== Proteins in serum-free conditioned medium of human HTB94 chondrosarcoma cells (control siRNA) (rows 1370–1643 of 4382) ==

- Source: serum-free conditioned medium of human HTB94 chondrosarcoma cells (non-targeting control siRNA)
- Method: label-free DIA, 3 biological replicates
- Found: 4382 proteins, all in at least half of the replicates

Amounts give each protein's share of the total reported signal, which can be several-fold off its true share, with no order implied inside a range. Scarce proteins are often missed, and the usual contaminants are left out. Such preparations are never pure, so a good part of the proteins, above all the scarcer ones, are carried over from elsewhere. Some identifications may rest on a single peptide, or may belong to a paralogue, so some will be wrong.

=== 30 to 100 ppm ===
Gene	Protein	Annotated in
ABCF1	ATP-binding cassette sub-family F member 1	cytoplasm and nucleus
ABHD11	sn-1-specific diacylglycerol lipase ABHD11	mitochondrion
ACOT2	Acyl-coenzyme A thioesterase 2, mitochondrial	mitochondrion
ACP5	Tartrate-resistant acid phosphatase type 5	lysosome
ADAM19	Disintegrin and metalloproteinase domain-containing protein 19	membrane
ADAMTS12	A disintegrin and metalloproteinase with thrombospondin motifs 12	secreted and extracellular space
ADO	2-aminoethanethiol dioxygenase	
AGA	N(4)-(beta-N-acetylglucosaminyl)-L-asparaginase	lysosome
AKR1E2	1,5-anhydro-D-fructose reductase	cytoplasm
ANGPTL2	Angiopoietin-related protein 2	secreted
ANK2	Ankyrin-2	cytoplasm and cytoskeleton
ANXA1	Annexin A1	nucleus and cytoplasm
AP2A2	AP-2 complex subunit alpha-2	cell membrane and membrane
AP3D1	AP-3 complex subunit delta-1	cytoplasm and Golgi
APLP1	Amyloid beta precursor like protein 1	cell membrane and cytoplasm
ARF4	ADP-ribosylation factor 4	Golgi and membrane
ARHGEF7	Rho guanine nucleotide exchange factor 7	cell junction and focal adhesion
ARIH2	E3 ubiquitin-protein ligase ARIH2	nucleus and cytoplasm
ATP1A1	Sodium/potassium-transporting ATPase subunit alpha-1	cell membrane and basolateral cell membrane
ATP5F1A	ATP synthase F(1) complex subunit alpha, mitochondrial	mitochondrion and cell membrane
ATXN2L	Ataxin-2-like protein	membrane and cytoplasm
BAG6	Large proline-rich protein BAG6	cytoplasm and cytosol
BCCIP	BRCA2 and CDKN1A-interacting protein	nucleus and cytoplasm
BCLAF1	Bcl-2-associated transcription factor 1	cytoplasm and nucleus
BRCC3	Lys-63-specific deubiquitinase BRCC36	nucleus and cytoplasm
BROX	BRO1 domain-containing protein BROX	nucleus
BTF3L4	Transcription factor BTF3 homolog 4	
C10orf67	Uncharacterized protein C10orf67, mitochondrial	mitochondrion
C4A	Complement C4-A	secreted and synapse
CAB39	Calcium-binding protein 39	cytoplasm
CAD	Multifunctional protein CAD	cytoplasm and nucleus
CAP2	Adenylyl cyclase-associated protein 2	cell membrane
CARM1	Histone-arginine methyltransferase CARM1	nucleus and cytoplasm
CAVIN1	Caveolae-associated protein 1	membrane and caveola
CCBE1	Collagen and calcium-binding EGF domain-containing protein 1	secreted
CCDC25	Coiled-coil domain-containing protein 25	cell membrane and endomembrane system
CCDC6	Coiled-coil domain-containing protein 6	cytoplasm and cytoskeleton
CDC5L	Cell division cycle 5-like protein	nucleus and cytoplasm
CDH24	Cadherin-24	cell membrane
CHM	Rab proteins geranylgeranyltransferase component A 1	cytoplasm and cytosol
CHRAC1	Chromatin accessibility complex protein 1	nucleus
CIAPIN1	Anamorsin	cytoplasm and nucleus
CIRBP	Cold-inducible RNA-binding protein	nucleus and nucleoplasm
CKAP5	Cytoskeleton-associated protein 5	cytoplasm and cytoskeleton
CLINT1	Clathrin interactor 1	cytoplasm and perinuclear region
CLTA	Clathrin light chain A	cytoplasmic vesicle membrane and membrane
CMBL	Carboxymethylenebutenolidase homolog	cytoplasm and cytosol
COPG2	Coatomer subunit gamma-2	cytoplasm and cytosol
COPS5	COP9 signalosome complex subunit 5	cytoplasm and cytosol
COPS7A	COP9 signalosome complex subunit 7a	cytoplasm and nucleus
COPS7B	COP9 signalosome complex subunit 7b	cytoplasm and nucleus
COPS8	COP9 signalosome complex subunit 8	cytoplasm and nucleus
CPD	Carboxypeptidase D	cell membrane
CRIM1	Cysteine-rich motor neuron 1 protein	secreted and cell membrane
CRK	Adapter molecule crk	cytoplasm and cell membrane
CRYZ	Quinone oxidoreductase	cytoplasm
CRYZL1	Quinone oxidoreductase-like protein 1	early endosome
CSNK2B	Casein kinase II subunit beta	nucleus
CTPS1	CTP synthase 1	cytoplasm and cytosol
CTSH	Pro-cathepsin H	lysosome
CUL2	Cullin-2	nucleus
DCBLD1	Discoidin, CUB and LCCL domain-containing protein 1	membrane
DCPS	m7GpppX diphosphatase	cytoplasm and nucleus
DCTN3	Dynactin subunit 3	cytoplasm and cytoskeleton
DDI2	Protein DDI1 homolog 2	cytoplasm and cytosol
DDX39A	ATP-dependent RNA helicase DDX39A	nucleus and cytoplasm
DDX3X	ATP-dependent RNA helicase DDX3X	cell membrane and nucleus
DEK	Protein DEK	nucleus
DIAPH1	Protein diaphanous homolog 1	cell membrane and cell projection
DLST	Dihydrolipoyllysine-residue succinyltransferase component of 2-oxoglutarate dehydrogenase complex, mitochondrial	mitochondrion and nucleus
DNAJA2	DnaJ homolog subfamily A member 2	membrane
DNAJB11	DnaJ homolog subfamily B member 11	endoplasmic reticulum
DNM1L	Dynamin-1-like protein	cytoplasm and cytosol
DNPEP	Aspartyl aminopeptidase	cytoplasm
DPP9	Dipeptidyl peptidase 9	cytoplasm and cytosol
DPYSL3	Dihydropyrimidinase-related protein 3	cytoplasm and cell projection
DRG1	Developmentally-regulated GTP-binding protein 1	nucleus and cytoplasm
DUSP3	Dual specificity protein phosphatase 3	nucleus and cytoplasm
ECHDC1	Ethylmalonyl-CoA decarboxylase	cytoplasm and cytosol
EEA1	Early endosome antigen 1	cytoplasm and early endosome membrane
EEF1E1	Eukaryotic translation elongation factor 1 epsilon-1	cytoplasm and cytosol
EMG1	Ribosomal RNA small subunit methyltransferase NEP1	nucleus and nucleolus
EML4	Echinoderm microtubule-associated protein-like 4	cytoplasm and cytoskeleton
EPB41L2	Band 4.1-like protein 2	cytoplasm and cytoskeleton
EPN1	Epsin-1	cytoplasm and cell membrane
EPS15L1	Epidermal growth factor receptor substrate 15-like 1	cell membrane and nucleus
ESYT1	Extended synaptotagmin-1	endoplasmic reticulum and cell membrane
EXOSC9	Exosome complex component RRP45	cytoplasm and nucleus
FAF1	FAS-associated factor 1	nucleus
FAHD1	Oxaloacetate tautomerase FAHD1, mitochondrial	mitochondrion and cytoplasm
FAT1	Protocadherin Fat 1	cell membrane and nucleus
FBL	rRNA 2'-O-methyltransferase fibrillarin	nucleus and nucleolus
FHL2	Four and a half LIM domains protein 2	cytoplasm and nucleus
FIP1L1	Pre-mRNA 3'-end-processing factor FIP1	nucleus
FKBP10	Peptidyl-prolyl cis-trans isomerase FKBP10	endoplasmic reticulum
FLII	Protein flightless-1 homolog	nucleus and cytoplasm
GAR1	H/ACA ribonucleoprotein complex subunit 1	nucleus and nucleolus
GET3	ATPase GET3	cytoplasm and endoplasmic reticulum
GFM1	Elongation factor G, mitochondrial	mitochondrion
GLT8D2	Glycosyltransferase 8 domain-containing protein 2	membrane
GLTP	Glycolipid transfer protein	cytoplasm
GMPS	GMP synthase [glutamine-hydrolyzing]	cytoplasm and cytosol
GPNMB	Transmembrane glycoprotein NMB	cell membrane and melanosome membrane
GRHPR	Glyoxylate reductase/hydroxypyruvate reductase	
GTF2I	General transcription factor II-I	cytoplasm and nucleus
H2AC4/H2AC25/H2AC6	Histone H2A type 1-B/E	nucleus and chromosome
HGS	Hepatocyte growth factor-regulated tyrosine kinase substrate	cytoplasm and early endosome membrane
HIKESHI	Protein Hikeshi	cytoplasm and cytosol
HLA-C	HLA class I histocompatibility antigen, C alpha chain	cell membrane and endoplasmic reticulum
HMBS	Porphobilinogen deaminase	cytoplasm and cytosol
HMGCS1	Hydroxymethylglutaryl-CoA synthase, cytoplasmic	cytoplasm
HMGN1	Non-histone chromosomal protein HMG-14	nucleus and cytoplasm
HMOX2	Heme oxygenase 2	microsome membrane and endoplasmic reticulum
HNRNPA0	Heterogeneous nuclear ribonucleoprotein A0	nucleus
HNRNPH1	Heterogeneous nuclear ribonucleoprotein H	nucleus and nucleoplasm
HNRNPH3	Heterogeneous nuclear ribonucleoprotein H3	nucleus
HP1BP3	Heterochromatin protein 1-binding protein 3	nucleus and chromosome
HSD17B10	3-hydroxyacyl-CoA dehydrogenase type-2	mitochondrion
IAH1	Isoamyl acetate-hydrolyzing esterase 1 homolog	
IDE	Insulin-degrading enzyme	cytoplasm and cytosol
IL1RAP	Interleukin-1 receptor accessory protein	cell membrane and secreted
ITGA5	Integrin alpha-5	cell membrane and cell junction
ITGBL1	Integrin beta-like protein 1	secreted
KLC1	Kinesin light chain 1	cell projection and growth cone
KLK6	Kallikrein-6	secreted and nucleus
KPNA4	Importin subunit alpha-3	cytoplasm and nucleus
KRT18	Keratin, type I cytoskeletal 18	nucleus and cytoplasm
LAMTOR2	Ragulator complex protein LAMTOR2	late endosome membrane and lysosome
LARS1	Leucine--tRNA ligase, cytoplasmic	cytoplasm
LIMA1	LIM domain and actin-binding protein 1	cytoplasm and cell junction
LIN7C	Protein lin-7 homolog C	cell membrane and basolateral cell membrane
LRRC20	Leucine-rich repeat-containing protein 20	
LSM12	Protein LSM12	cytoplasm
LUC7L3	Luc7-like protein 3	nucleus
MAGEA9	Melanoma-associated antigen 9	
MAN1A1	Mannosyl-oligosaccharide 1,2-alpha-mannosidase IA	Golgi
MAN1B1	Endoplasmic reticulum mannosyl-oligosaccharide 1,2-alpha-mannosidase	endoplasmic reticulum
MAN2B2	Epididymis-specific alpha-mannosidase	secreted
MAP1B	Microtubule-associated protein 1B	cytoplasm and cytoskeleton
MAP1S	Microtubule-associated protein 1S	nucleus and cytoplasm
MARCKS	Myristoylated alanine-rich C-kinase substrate	cell membrane and cytoplasm
MEGF8	Multiple epidermal growth factor-like domains protein 8	membrane
METAP2	Methionine aminopeptidase 2	cytoplasm
METRNL	Meteorin-like protein	secreted
MFGE8	Lactadherin	membrane and secreted
MIA	Melanoma-derived growth regulatory protein	secreted
MIX23	Protein MIX23	
MKI67	Proliferation marker protein Ki-67	chromosome and nucleus
MVD	Diphosphomevalonate decarboxylase	cytoplasm
NAGK	N-acetyl-D-glucosamine kinase	
NAPA	Alpha-soluble NSF attachment protein	cell membrane
NCBP1	Nuclear cap-binding protein subunit 1	nucleus and cytoplasm
NECTIN1	Nectin-1	cell membrane and cell junction
NFASC	Neurofascin	cell membrane and cell junction
NIF3L1	NIF3-like protein 1	cytoplasm and nucleus
NLN	Neurolysin, mitochondrial	mitochondrion and cytoplasm
NOMO1	BOS complex subunit NOMO1	endoplasmic reticulum
NOP2	28S rRNA (cytosine(4447)-C(5))-methyltransferase	nucleus and nucleolus
NOP56	Nucleolar protein 56	nucleus and nucleolus
NOP58	Nucleolar protein 58	nucleus and nucleolus
NQO1	NAD(P)H dehydrogenase [quinone] 1	cytoplasm and cytosol
NRBP1	Nuclear receptor-binding protein	cytoplasm and cell cortex
NT5C2	Cytosolic purine 5'-nucleotidase	cytoplasm and cytosol
NUDCD1	NudC domain-containing protein 1	cytoplasm and nucleus
OCIAD1	OCIA domain-containing protein 1	endosome
OPA1	Dynamin-like GTPase OPA1, mitochondrial	mitochondrion
OSMR	Oncostatin-M-specific receptor subunit beta	membrane
OVCA2	Esterase OVCA2	
PAIP1	Polyadenylate-binding protein-interacting protein 1	cytoplasm
PAPPA2	Pappalysin-2	secreted
PDCD4	Programmed cell death protein 4	nucleus and cytoplasm
PDE12	2',5'-phosphodiesterase 12	mitochondrion
PDE5A	cGMP-specific 3',5'-cyclic phosphodiesterase	
PDPR	Pyruvate dehydrogenase phosphatase regulatory subunit, mitochondrial	mitochondrion
PFDN5	Prefoldin subunit 5	nucleus and cytoplasm
PGM3	Phosphoacetylglucosamine mutase	
PGRMC1	Membrane-associated progesterone receptor component 1	microsome membrane and smooth endoplasmic reticulum membrane
PHPT1	14 kDa phosphohistidine phosphatase	cytoplasm
PIN1	Peptidyl-prolyl cis-trans isomerase NIMA-interacting 1	nucleus and cytoplasm
PKLR	Pyruvate kinase PKLR	
PLCB3	1-phosphatidylinositol 4,5-bisphosphate phosphodiesterase beta-3	cytoplasm and membrane
PLCB4	1-phosphatidylinositol 4,5-bisphosphate phosphodiesterase beta-4	cell membrane
PLOD2	Procollagen-lysine,2-oxoglutarate 5-dioxygenase 2	rough endoplasmic reticulum membrane
PMM2	Phosphomannomutase 2	cytoplasm
PNPO	Pyridoxine-5'-phosphate oxidase	
PNPT1	Polyribonucleotide nucleotidyltransferase 1, mitochondrial	cytoplasm and mitochondrion
PODXL	Podocalyxin	apical cell membrane and cell projection
POLR1C	DNA-directed RNA polymerases I and III subunit RPAC1	nucleus and nucleolus
PPM1F	Protein phosphatase 1F	
PPP3CA	Protein phosphatase 3 catalytic subunit alpha	cytoplasm and cell membrane
PPP6C	Serine/threonine-protein phosphatase 6 catalytic subunit	mitochondrion and cytoplasm
PREP	Prolyl endopeptidase	cytoplasm
PRPF3	U4/U6 small nuclear ribonucleoprotein Prp3	nucleus
PRPF4	U4/U6 small nuclear ribonucleoprotein Prp4	nucleus
PRRC2C	Protein PRRC2C	cytoplasm and stress granule
PSMC1	26S proteasome regulatory subunit 4	cytoplasm and nucleus
PSMD10	26S proteasome non-ATPase regulatory subunit 10	cytoplasm and nucleus
PSMD6	26S proteasome non-ATPase regulatory subunit 6	
PSMD7	26S proteasome non-ATPase regulatory subunit 7	
PTK2	Focal adhesion kinase 1	cell junction and focal adhesion
PTPN1	Tyrosine-protein phosphatase non-receptor type 1	endoplasmic reticulum
PTPN2	Tyrosine-protein phosphatase non-receptor type 2	endoplasmic reticulum and nucleus
PTPN23	Tyrosine-protein phosphatase non-receptor type 23	nucleus and cytoplasm
PTPRF	Receptor-type tyrosine-protein phosphatase F	membrane
PTPRJ	Receptor-type tyrosine-protein phosphatase eta	cell membrane and cell projection
PUDP	Pseudouridine-5'-phosphatase	
PYCR1	Pyrroline-5-carboxylate reductase 1, mitochondrial	mitochondrion
RAD23A	UV excision repair protein RAD23 homolog A	nucleus
RAE1	mRNA export factor RAE1	cytoplasm and nucleus
RALA	Ras-related protein Ral-A	cell membrane and cleavage furrow
RANBP2	E3 SUMO-protein ligase RanBP2	nucleus and nuclear pore complex
RAP1B	Ras-related protein Rap-1b	cell membrane and cytoplasm
RAP1GDS1	Rap1 GTPase-GDP dissociation stimulator 1	cytoplasm and cytosol
RBM12	RNA-binding protein 12	nucleus
RBM17	Splicing factor 45	nucleus
RECK	Reversion-inducing cysteine-rich protein with Kazal motifs	cell membrane
RMDN1	Regulator of microtubule dynamics protein 1	cytoplasm and cytoskeleton
RPS29	Small ribosomal subunit protein uS14	cytoplasm and cytosol
SCRN1	Secernin-1	cytoplasm
SEC23B	Protein transport protein Sec23B	cytoplasmic vesicle and copii-coated vesicle membrane
SEC23IP	SEC23-interacting protein	cytoplasmic vesicle and copii-coated vesicle membrane
SERPINI1	Neuroserpin	secreted and cytoplasmic vesicle
SETD7	Histone-lysine N-methyltransferase SETD7	nucleus and chromosome
SMARCA5	SWI/SNF-related matrix-associated actin-dependent regulator of chromatin subfamily A member 5	nucleus and chromosome
SMC2	Structural maintenance of chromosomes protein 2	nucleus and cytoplasm
SNX1	Sorting nexin-1	endosome membrane and Golgi
SNX27	Sorting nexin-27	early endosome membrane and cytoplasm
SPAG9	C-Jun-amino-terminal kinase-interacting protein 4	cytoplasm and perinuclear region
SPP1	Osteopontin	secreted
SPR	Sepiapterin reductase	cytoplasm
SPRYD4	SPRY domain-containing protein 4	
SRRM2	Serine/arginine repetitive matrix protein 2	nucleus
SRSF11	Serine/arginine-rich splicing factor 11	nucleus
STK24	Serine/threonine-protein kinase 24	cytoplasm and nucleus
STK26	Serine/threonine-protein kinase 26	cytoplasm and Golgi
STXBP1	Syntaxin-binding protein 1	cytoplasm and cytosol
SUCLG1	Succinate--CoA ligase [ADP/GDP-forming] subunit alpha, mitochondrial	mitochondrion
TAF15	TATA-binding protein-associated factor 2N	nucleus and cytoplasm
TATDN1	Deoxyribonuclease TATDN1	nucleus
TBC1D4	TBC1 domain family member 4	cytoplasm
TBCC	Tubulin-specific chaperone C	cytoplasm
TFAM	Transcription factor A, mitochondrial	mitochondrion
THUMPD1	THUMP domain-containing protein 1	
TKFC	Triokinase/FMN cyclase	
TMEM132A	Transmembrane protein 132A	Golgi and endoplasmic reticulum
TPP2	Tripeptidyl-peptidase 2	cytoplasm and nucleus
TPR	Nucleoprotein TPR	nucleus and nuclear pore complex
TRAPPC3	Trafficking protein particle complex subunit 3	Golgi and endoplasmic reticulum
TRIM25	E3 ubiquitin/ISG15 ligase TRIM25	cytoplasm and stress granule
TRIP4	Activating signal cointegrator 1	nucleus and cytoplasm
TRIP6	Thyroid receptor-interacting protein 6	cytoplasm and cytoskeleton
TRMT112	Multifunctional methyltransferase subunit TRM112-like protein	nucleus and nucleoplasm
TTLL12	Tubulin--tyrosine ligase-like protein 12	cytoplasm and midbody
UBA3	NEDD8-activating enzyme E1 catalytic subunit	
UBAP2L	Ubiquitin-associated protein 2-like	nucleus and chromosome
UBE2A	Ubiquitin-conjugating enzyme E2 A	late endosome and lysosome
UBE2O	(E3-independent) E2 ubiquitin-conjugating enzyme	cytoplasm and nucleus
UBE4A	Ubiquitin conjugation factor E4 A	cytoplasm
UBLCP1	Ubiquitin-like domain-containing CTD phosphatase 1	nucleus
UBQLN1	Ubiquilin-1	cytoplasm and nucleus
UBXN1	UBX domain-containing protein 1	cytoplasm
UCHL5	Ubiquitin carboxyl-terminal hydrolase isozyme L5	cytoplasm and nucleus
UFC1	Ubiquitin-fold modifier-conjugating enzyme 1	
UGDH	UDP-glucose 6-dehydrogenase	
ULBP2	UL16-binding protein 2	cell membrane and endoplasmic reticulum
UNC45A	Protein unc-45 homolog A	cytoplasm and perinuclear region
USP15	Ubiquitin carboxyl-terminal hydrolase 15	cytoplasm and nucleus
USP39	Ubiquitin carboxyl-terminal hydrolase 39	nucleus
XPNPEP1	Xaa-Pro aminopeptidase 1	cytoplasm and cytosol
XPO7	Exportin-7	cytoplasm and nucleus
YAP1	Transcriptional coactivator YAP1	cytoplasm and nucleus
ZC3H14	Zinc finger CCCH domain-containing protein 14	nucleus and cytoplasm
ZNF428	Zinc finger protein 428	
ZNF706	Zinc finger protein 706	cytoplasm and nucleus